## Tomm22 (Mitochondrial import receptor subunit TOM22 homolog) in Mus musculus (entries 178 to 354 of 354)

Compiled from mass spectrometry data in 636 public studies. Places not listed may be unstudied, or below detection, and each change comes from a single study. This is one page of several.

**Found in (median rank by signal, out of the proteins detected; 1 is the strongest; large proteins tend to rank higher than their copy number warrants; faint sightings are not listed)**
kidney medullary cells	#1900 of 4200 (1 study)
CD4+ T cells	#2300 of 6100 (7 studies, 820 to 3900)
microglia	#2300 of 6000 (7 studies, 740 to 3700)
pulmonary artery smooth muscle cells	#1400 of 2200 (1 study)
spinal cord	#2200 of 5300 (2 studies, 1900 to 2400)
ileum	#2300 of 6100 (1 study)
adipose tissue	#2400 of 6500 (1 study)
distal colon	#2300 of 6000 (1 study)
LLC cells	#2200 of 5500 (1 study)
proximal colon	#2300 of 5900 (1 study)
glomeruli	#3000 of 9700 (1 study)
kidney tubules	#2400 of 6100 (2 studies, 2300 to 2500)
triceps brachii muscle	#1400 of 2000 (1 study)
colon epithelium (Mus musculus with Citrobacter rodentium)	#2500 of 6300 (1 study)
cerebral cortex	#2200 of 4800 (14 studies, middle half 1300 to 2900)
naive CD4+ T cells	#1800 of 3100 (1 study)
immortalized bone marrow-derived macrophages	#2000 of 3900 (4 studies, 1500 to 3000)
glomerulus	#2800 of 7400 (2 studies, 2200 to 3400)
lung fibroblasts	#2800 of 7100 (1 study)
cortico-hippocampal neurons	#2000 of 3800 (1 study)
prefrontal cortex	#2600 of 6200 (3 studies, 1800 to 3200)
T cells	#2600 of 6100 (3 studies, 1300 to 2800)
spleen T cells	#1900 of 3300 (1 study)
lung tumor	#2300 of 5000 (2 studies, 2000 to 2700)
E0771 cells	#2600 of 6000 (1 study)
heart left ventricle	#1800 of 2900 (5 studies, 640 to 2000)
cortical neurons (Mus musculus with West Nile virus)	#2400 of 4800 (1 study)
muscle stem cells	#2600 of 5800 (2 studies, 2100 to 3200)
CGR8 cells	#2700 of 6000 (1 study)
T-cell blasts	#2200 of 4100 (1 study)
bone marrow monocytes	#2200 of 4100 (1 study)
cytotoxic T cells	#2900 of 6600 (5 studies, 1500 to 3400)
sublingual gland	#2200 of 3900 (1 study)
iKras PDAC cells	#2600 of 5100 (1 study)
morula	#2400 of 4300 (2 studies, 1400 to 3400)
AML cells	#2700 of 5600 (1 study)
preosteoclasts	#2700 of 5600 (1 study)
lymph node fibroblastic reticular cells	#1900 of 2800 (1 study)
epididymal white adipose tissue	#2700 of 5500 (4 studies, 2300 to 3700)
Th17 cells	#2500 of 4600 (2 studies, 1100 to 3900)
ML-1 cells	#3100 of 7000 (1 study)
Th2 cells	#3100 of 7200 (2 studies, 1900 to 4400)
submandibular gland	#2300 of 3900 (1 study)
ventral tegmental area	#2100 of 3200 (1 study)
aorta	#2400 of 4000 (2 studies, 2000 to 2800)
pluripotent stem cells	#3200 of 7000 (1 study)
neuroblastoma tumor	#3500 of 8200 (2 studies, 2900 to 4000)
J774A.1 cells	#3000 of 5900 (1 study)
peritoneal exudate cells	#2700 of 4700 (1 study)
skin fibroblasts	#2800 of 5400 (1 study)
neocortex	#2800 of 5100 (1 study)
cancer-associated fibroblasts	#2900 of 5500 (1 study)
8-cell embryo	#2500 of 3900 (2 studies, 1400 to 3700)
small intestine	#3400 of 6900 (1 study)
peritoneal mast cells	#2800 of 4700 (1 study)
calvaria	#2800 of 4600 (1 study)
alveolar type 2 cells	#2600 of 3700 (1 study)
B cells	#3000 of 4700 (2 studies, 1800 to 4100)
forearm bone	#3500 of 6400 (1 study)
MEF cells	#3100 of 5100 (1 study)
embryo head	#3800 of 7400 (1 study)
gastric epithelial cells	#3000 of 4400 (1 study)
pelvis	#3500 of 6100 (1 study)
B16 cells	#3400 of 5600 (1 study)
diaphragm	#3600 of 6100 (1 study)
B16-F10 cells	#4000 of 7400 (1 study)
mIMCD-3 cells	#3200 of 4700 (1 study)
femur	#3800 of 6200 (1 study)
lymph node T cells	#4300 of 7000 (1 study)
N9 microglia	#4200 of 6300 (1 study)
mammary xenograft tumor (Homo sapiens with Mus musculus)	#5600 of 8300 (1 study)

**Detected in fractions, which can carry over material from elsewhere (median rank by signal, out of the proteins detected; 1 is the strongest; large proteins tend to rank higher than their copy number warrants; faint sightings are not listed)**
bone marrow, membranes	#32 of 8500 (1 study)
embryonic stem cells, nucleus	#340 of 6700 (1 study)
pancreas, soluble fraction	#330 of 4000 (1 study)
heart, mitochondria	#210 of 1300 (5 studies, 180 to 500)
small intestinal epithelial cells, membranes	#480 of 6400 (1 study)
cortical neuron neurites, neurites	#410 of 4500 (1 study)
mesothelial cells, membranes	#480 of 6000 (1 study)
hepatic stellate cells, membranes	#440 of 3900 (1 study)
dental epithelium, nucleus	#340 of 2000 (1 study)
prefrontal cortex, synaptic membranes	#440 of 3100 (1 study)
brown adipose tissue, mitochondria	#280 of 1200 (3 studies, 250 to 1200)
neocortex, polysomes	#370 of 2000 (1 study)
brain, mitochondria	#390 of 2100 (2 studies, 230 to 550)
striatum, synaptic membranes	#440 of 2700 (2 studies, 310 to 580)
cortical neuron soma, soma	#670 of 5800 (1 study)
kidney tubular epithelial cells, mitochondria	#330 of 1400 (1 study)
bone marrow-derived dendritic cells, phagosomes	#440 of 2300 (1 study)
heart, membranes	#650 of 3800 (2 studies, 320 to 980)
embryonic fibroblasts, membranes	#700 of 3700 (1 study)
GT1-7 cells, mitochondria	#720 of 3400 (1 study)
hippocampus, autophagic vesicles	#530 of 1800 (1 study)
hippocampus, synaptosomes	#860 of 4800 (5 studies, 270 to 1100)
RAW264.7 cells, phagosomes	#680 of 2800 (1 study)
hippocampus, synaptic membranes	#700 of 2900 (1 study)
skeletal muscle, soluble fraction	#740 of 3100 (1 study)
GT1-7 cells, light organelle pellet	#800 of 3500 (1 study)
cerebral cortex, synaptosomes	#1100 of 6400 (2 studies, 1000 to 1100)
brown adipocytes, mitochondria	#820 of 3200 (1 study)
cerebellum, synaptic membranes	#840 of 3000 (1 study)
liver, membranes	#940 of 3500 (1 study)
striatum, synaptosomes	#1500 of 7800 (1 study)
gonadal white adipocytes, culture medium	#1900 of 6900 (1 study)

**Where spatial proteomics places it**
mitochondrion	cortical neurons, primary neurons, liver, E14TG2a cells, RAW264.7 cells

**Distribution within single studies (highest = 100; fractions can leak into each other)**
intestinal crypt (Paneth cell-enriched) 100, intestinal smooth muscle 27, intestinal villus 25
kidney 100, thymus 35, spleen 32, lung 20
blastocyst 100, morula 27, 8-cell embryo 23, 4-cell embryo 9, down to late 1-cell embryo 7
BV-2 cells 100, microglia 14
heart 100, brain 59, stomach 34, kidney 34, down to liver 12
fractions of 4T1 cells: blebbisomes 100, 2800 g pellet 82, motile vesicles 35, large extracellular vesicles 11, down to small extracellular vesicles 1

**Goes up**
primary B cells from mouse lymph nodes; activated vs naive: 5.6× (n=3)
B cells purified from lymph nodes of adult C57BL/6 mice; anti-IgM + anti-CD40 (40 h) vs naive: 1.7× (n=3)
B cells purified from lymph nodes of adult C57BL/6 mice; anti-IgM + anti-CD40 + IL-4 (40 h) vs naive: 2× (n=3)
blastocysts from C57BL/6J female x PWK/PhJ male mice, cultured in vitro from 8-cell embryos vs full-grown oocytes of C57BL/6J female mice; blastocyst vs full-grown oocyte: 7.2× (n=2)
C2C12 mouse myoblast cells; Zbed6 knockout vs wild type: 2×
primary CD4+ T cells from mice transduced with an empty vector; CD3/CD28 activation for 24 h vs non-stimulated, empty vector: 2.1× (n=4)
primary CD4+ T cells from mice transduced with an empty vector; CD3/CD28 activation for 48 h vs non-stimulated, empty vector: 2.6× (n=4)
CD8 T cells from spleen of mice; Ant2 knockout vs wild type: 1.9× (n=5)
mouse embryonic fibroblasts and early iPSC colonies during reprogramming with Yamanaka factors; CYLD-deficient vs wild-type, day 3 of reprogramming: 1.7× (n=3)
mouse embryonic fibroblasts and early iPSC colonies during reprogramming with Yamanaka factors; day 3 vs day 0 of reprogramming, CYLD-deficient: 2.2× (n=3)
gastrocnemius muscle of adult male mice; COX10 knockout vs wild type: 2.4× (n=3)
liver of adult C57BL/6 mice; NRF1 knockout vs control: 3× (n=12)
liver of mice; liver-specific Lonp1 knockout vs wild type: 2.9× (n=3)
naive CD4+ T cells purified from spleens of mice; 24 h activation with anti-CD3/CD28 vs resting, young mice: 1.9× (n=3)
flow-sorted splenic CD4+ T cells from Plasmodium chabaudi-infected mice at day 6 of infection; activated (CD11a-positive) vs control (CD11a-negative) CD4+ T cells, in P2rx7 knockout mice: 1.5× (n=3)
subcutaneous white adipose tissue of male C57BL/6J mice; cold (5 °C) vs thermoneutral (30 °C), 3 weeks: 1.9× (n=5)
superior mesenteric artery of 14-week-old mice; smooth muscle-specific LRP1 knockout vs wild type: quantified only in LRP1 knockout (n=4)
triceps muscle of mice; exercise training vs sedentary: 1.6× (n=5)

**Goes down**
primary B cells from mouse lymph nodes, activated in culture; LPS + IL-4 stimulation vs naive: 3.6× (n=3)
primary B cells from mouse lymph nodes; MYCi361 vs untreated, both activated: 1.8× (n=3)
CD19+ B cells sorted from lymph nodes of adult C57BL/6 mice; LPS and IL-4 (24 h) vs naive: 2.7× (n=3)
single pre-implantation mouse embryos; mTOR inhibitor (5 days) vs normal E4.5: 1.7× (n=4)
bone marrow-derived macrophages from C57BL/6 mice differentiated in culture with M-CSF; PGN4.9 nanoadjuvant vs no nanoadjuvant, in IL-4-polarised macrophages: 2.9× (n=3)
primary CD4+ T cells from mice transduced with a Foxk1 vector vs primary CD4+ T cells from mice transduced with an empty vector; FOXK1 overexpression vs empty vector, both activated with CD3/CD28 for 48 h: 1.5× (n=4)
cultured mouse cells with mutant ZNG1 vs cultured mouse cells with wild-type ZNG1; ZNG1 mutant vs wild type, both with Beng50: 3.2× (n=4)
in vitro activated cytotoxic T lymphocytes from mouse, maintained in IL-2; Usp30 knockout vs wild type, IL-2 maintained: 4.1× (n=4)
in vitro activated cytotoxic T lymphocytes from mouse, maintained in IL-2; Usp30 knockout vs wild type, both restimulated with anti-CD3 for 4.5 h plus cycloheximide: 5× (n=4)
heart tissue of mice; heterozygous Chchd10 mutant knock-in vs wild type: 1.3× (n=4)
immortalized bone-marrow-derived macrophages from mice; transfected Kdo2-lipid A (1 ng/mL, 24 h) vs untreated: 5.4× (n=3)
immortalized bone-marrow-derived macrophages from mice; Pam3CSK4 priming then transfected Kdo2-lipid A vs untreated: 2.6× (n=3)
kidney of adult mice; unilateral ureteral obstruction vs sham operation: 2.4× (n=5)
livers of adult female mice after 24 h fasting; hepatocyte Tsc1 knockout with RagA GTP vs wild type: 1.3× (n=4)
mouse NIH-3T3 fibroblasts; valinomycin with oleic acid vs valinomycin alone: 2.4× (n=3)
oocytes isolated from mouse ovaries; postnatal day 5 vs day 2: 1.5× (n=6)
oocytes isolated from mouse ovaries; postnatal day 15 vs day 10: 2.2× (n=6)
phagosomes isolated from RAW264.7 mouse macrophages; IFN-γ activation vs resting: 2× (n=3)
right ventricle of mice; Pkp2 conditional knockout vs control: 1.4× (n=5)
sorted male germ cells from mouse testis; round spermatids vs late diplotene spermatocytes: 2.2× (n=3)

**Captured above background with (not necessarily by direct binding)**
anti-FLAG pull-downs from Eif4a2-knockout mouse embryonic stem cells; FLAG-Eif4a2 isoform 1 pull-down vs empty FLAG vector: quantified only in Eif4a2 iso1 (n=3)
biotinylated proteins captured from hippocampal CA1 pyramidal neurons of mice; PSD95 intrabody-TurboID vs control TurboID, wild-type mice, 6 months: 2.9× (n=4)
biotinylated proteins captured from hippocampal CA1 pyramidal neurons of mice; PSD95 intrabody-TurboID vs control TurboID, AppNL-G-F mice, 6 months: 2.6× (n=4)
phagosome lumen proximity-labeling pull-downs from immortalized mouse bone marrow-derived macrophages; HRP-coated E. coli phagosome labeling vs unlabeled E. coli control: quantified only in HRP E. coli (n=3)

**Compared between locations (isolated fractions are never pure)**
extracellular vesicles from mouse 4T1 breast cancer cells; MoVes vs small EVs: 85× higher (n=3)
extracellular vesicles from mouse 4T1 breast cancer cells; MoVes vs large EVs: 2.7× higher (n=3)
Salmonella-infected cecal mucosa of adult C57BL/6 mice, laser-capture microdissected, day 3 after infection; FnBPA5-positive vs FnBPA5-negative regions: 3.4× lower (n=4)
laser-capture microdissected regions of mouse small intestine; crypt region (Paneth cell-enriched) vs villi: 3.1× higher (n=3)
laser-capture microdissected regions of mouse small intestine; crypt region (Paneth cell-enriched) vs smooth muscle: 3.2× higher (n=3)
Mus musculus nuclear extract; kidney vs liver, ZT4: 2.9× higher (n=3)
Mus musculus; liver vs brain: 1.4× lower (n=2)
Mus musculus; lung vs kidney: 5.6× lower (n=3)
mouse neural stem cells; nucleus vs cytosol: 2× higher (n=4)
Mus musculus; pDC vs cDC2: 3.4× higher (n=4)
heart tissue of mice; right atrium vs right ventricle: 2.2× lower (n=3)
Mus musculus T-cell blasts; exosomes vs parental cell lysate: quantified only in CD8 T cells (n=3)

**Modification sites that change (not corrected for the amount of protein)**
S15 phosphorylation (Q9CPQ3): mouse 3T3-L1 adipocytes differentiated in culture; dexamethasone vs untreated, both insulin-stimulated: 2.5× higher (n=4)
S15 phosphorylation (Q9CPQ3): mouse 3T3-L1 adipocytes differentiated in culture; TNF vs untreated, both insulin-stimulated: 1.7× higher (n=4)
S15 phosphorylation (Q9CPQ3): mouse 3T3-L1 adipocytes differentiated in culture; antimycin A vs untreated, both insulin-stimulated: 2× lower (n=4)
S15 phosphorylation (Q9CPQ3): mouse 3T3-L1 adipocytes differentiated in culture; dexamethasone vs untreated, both unstimulated: 2.6× higher (n=4)
S15 phosphorylation (Q9CPQ3): mouse Ba/F3 pro-B cells expressing JAK2; JAK2 V617F vs wild-type JAK2, both untreated: 1.8× lower (n=4)
S15 phosphorylation (Q9CPQ3): mouse Ba/F3 pro-B cells expressing JAK2; ruxolitinib and EPO vs EPO alone, wild-type JAK2: 2.3× lower (n=4)
S15 phosphorylation (Q9CPQ3): ULK1/ULK2 double knockout mouse embryonic fibroblasts; HBSS starvation (1 h) vs fed DMEM, in ULK1-re-expressing cells: 2× lower (n=5)
S15 phosphorylation (Q9CPQ3): mouse embryonic stem cells (E14TG2a) differentiated towards epiblast-like cells; 72 h of epiblast-like cell induction vs untreated: 5.9× higher (n=4)
S15 phosphorylation (Q9CPQ3): Erk1-knockout, Erk2-null mouse embryonic stem cells expressing analogue-sensitive Erk2 Q103A and inducible cRAF-ErT2; 4OHT induction of cRAF-ErT2 (2 h) vs non-induced, both with DMSO: 2.6× higher (n=3)
S15 phosphorylation (Q9CPQ3): Erk1-knockout, Erk2-null mouse embryonic stem cells expressing analogue-sensitive Erk2 Q103A and inducible cRAF-ErT2; 1-NM-PP1 vs DMSO pretreatment, both with 4OHT induction: 2.5× lower (n=3)
S15 phosphorylation (Q9CPQ3): quiescent primary lung fibroblasts from mice, grown to confluence in culture; 32 °C vs 37 °C, both in 350 mOsm/l medium: 1.7× lower (n=2)
S15 phosphorylation (Q9CPQ3): mouse mammary tumour cells with a conditional p38a (Mapk14) allele, SILAC-labelled cultures, phosphopeptide-enriched; p38a deletion (4-hydroxytamoxifen) vs ethanol vehicle: 2.6× higher (n=7)
S15 phosphorylation (Q9CPQ3): muscle bundles of mice; compound 258 (2 h) vs vehicle (2 h): 1.9× higher (n=5)